Slit2 Slit guidance ligand 2 in Rattus norvegicus

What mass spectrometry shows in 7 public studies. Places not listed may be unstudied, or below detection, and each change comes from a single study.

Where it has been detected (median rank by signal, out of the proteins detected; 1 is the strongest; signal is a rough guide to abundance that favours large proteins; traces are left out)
- INS-1E cells; #2000 of 10000 (1 study)
- neurointermediate lobe of pituitary; #2000 of 7400 (2 studies, 1600 to 2500)
- primitive heart tube; #4700 of 7100 (1 study)

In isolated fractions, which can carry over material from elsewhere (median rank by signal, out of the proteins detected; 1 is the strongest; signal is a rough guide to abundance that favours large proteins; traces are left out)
- INS-1E cells, nucleus; #1100 of 9300 (1 study)
- INS-1E cells, membranes; #1300 of 9300 (1 study)

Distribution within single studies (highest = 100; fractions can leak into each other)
- fractions of INS-1E cells: nucleus 100, membranes 54, whole 35

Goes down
- angiotumoroid (tumor cells plus microvascular fragments) vs microvascular fragment spheroid [angiotumoroids of primary rat breast tumor cells co-cultured with adipose-derived microvascular fragments in low-attachment culture vs spheroids of rat adipose-derived microvascular fragments grown in low-attachment culture]: 3.1× (n=4)
- 1 day of differentiation vs undifferentiated myoblasts [membrane-enriched fraction of rat L6 myoblast cell line differentiated into myotubes]: 1.3× (n=3)
- 3 days of differentiation vs undifferentiated myoblasts [membrane-enriched fraction of rat L6 myoblast cell line differentiated into myotubes]: 1.6× (n=3)
- 7-day myotubes vs undifferentiated myoblasts [membrane-enriched fraction of rat L6 myoblast cell line differentiated into myotubes]: 1.6× (n=3)

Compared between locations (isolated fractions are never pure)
- defect callus with scaffold vs contralateral bone, non-diabetic rats, 21 days [femoral bone tissue of rats]: 1.8× lower (n=4)
- nucleus vs total lysate [Rattus norvegicus INS-1E cells]: 2.8× higher (n=3)